## Felis catus EHD3 – EH domain containing 3

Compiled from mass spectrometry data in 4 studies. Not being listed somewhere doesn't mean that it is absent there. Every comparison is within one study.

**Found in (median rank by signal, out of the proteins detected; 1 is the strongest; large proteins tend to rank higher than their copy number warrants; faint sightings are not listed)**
- adipose tissue	#160 of 350 (1 study)
- blood serum	#410 of 1600 (1 study)
- brain	#380 of 1300 (1 study)
- renal medulla	#690 of 2400 (1 study)
- renal cortex	#1100 of 2600 (1 study)
- connective tissue	#1000 of 1800 (1 study)